Dmel\CG5973 (HL01515p), Drosophila melanogaster [Q9VM11]

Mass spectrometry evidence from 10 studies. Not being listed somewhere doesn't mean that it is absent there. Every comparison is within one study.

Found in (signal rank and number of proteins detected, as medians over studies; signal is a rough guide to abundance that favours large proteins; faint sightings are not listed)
• whole body — #820 of 4300 (2 studies, 500 to 1100)
• head — #1000 of 5300 (3 studies, 400 to 1200)
• midgut — #1500 of 2400 (1 study)
• larva — #2600 of 5100 (2 studies, 2500 to 2700)
• prepupa — #3100 of 6900 (1 study)

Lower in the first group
• P. entomophila infection (6 h) vs uninfected [dissected guts of adult male Drosophila melanogaster]: 1.5x (n=5)
• P. entomophila infection (16 h) vs uninfected [dissected guts of adult male Drosophila melanogaster]: 2x (n=5)
• salm knockdown vs wild type [indirect flight muscles of adult Drosophila melanogaster]: 2.1x (n=2)
• 0 h RPF vs -4 h RPF [midguts of w1118 Drosophila melanogaster animals]: 2.8x (n=4)

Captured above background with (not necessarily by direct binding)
• 5' triphosphate dsRNA vs 5' hydroxyl dsRNA [nucleic acid affinity pull-downs from lysates of whole Drosophila melanogaster flies]: 48x (n=3)

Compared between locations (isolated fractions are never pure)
• jump muscle vs flight muscle [Drosophila melanogaster]: 1.3x higher (n=2)